**D2HGDH, D-2-hydroxyglutarate dehydrogenase, mitochondrial in Sus scrofa**

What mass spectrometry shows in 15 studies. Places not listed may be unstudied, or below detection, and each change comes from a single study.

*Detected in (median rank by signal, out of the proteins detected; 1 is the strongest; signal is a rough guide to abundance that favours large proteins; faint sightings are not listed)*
  heart left ventricle — rank 940 of 3500 (1 study)
  heart — rank 720 of 1400 (1 study)
  heart — rank 1100 of 2400 (1 study)
  anterior pituitary cells — rank 1800 of 6400 (1 study)
  skeletal muscle — rank 1400 of 3000 (1 study)
  vocal fold — rank 1100 of 1600 (1 study)
  pancreatic ductal organoids — rank 2500 of 8300 (1 study)
  longissimus dorsi muscle — rank 2000 of 5100 (1 study)
  kidney — rank 1700 of 3300 (1 study)
  pituitary gland — rank 3000 of 6400 (1 study)
  pancreas — rank 3200 of 6500 (2 studies, 3000 to 3300)
  duodenum — rank 2300 of 3500 (1 study)
  endometrium — rank 3300 of 5100 (1 study)
  lung — rank 4000 of 6100 (1 study)

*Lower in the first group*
  Duchenne muscular dystrophy model (DMD exon 52 deletion) vs wild type, in skeletal muscle (tibialis cranialis) of 3.5-month-old pigs: 2.2-fold (n=3)